LOC714514, Complement C3, Macaca mulatta

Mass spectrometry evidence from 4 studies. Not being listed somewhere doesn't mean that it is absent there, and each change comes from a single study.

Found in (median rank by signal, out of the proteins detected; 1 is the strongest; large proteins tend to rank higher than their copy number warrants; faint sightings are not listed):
• ileocecum  #1200 of 5300 (1 study)
• hypothalamus  #1500 of 6100 (1 study)
• seminal plasma  #960 of 1600 (1 study)
• femoral vein  #1400 of 3300 (1 study)
• thymus  #2200 of 6800 (1 study)
• carotid artery  #2200 of 4500 (1 study)
• femoral artery  #2000 of 3500 (1 study)
• aortic arch  #2400 of 4800 (1 study)
• ovary  #2400 of 4400 (1 study)
• heart  #2200 of 3300 (1 study)
• uterus  #2900 of 4800 (1 study)
• fallopian tube  #3300 of 6400 (1 study)
• lung  #4000 of 6200 (1 study)
• adrenal gland  #4400 of 7100 (1 study)

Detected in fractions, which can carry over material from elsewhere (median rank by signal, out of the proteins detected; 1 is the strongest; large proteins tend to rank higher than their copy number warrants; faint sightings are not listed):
• blood plasma, depleted of abundant proteins  #36 of 300 (1 study)
• amniotic fluid, depleted of abundant proteins  #120 of 1300 (1 study)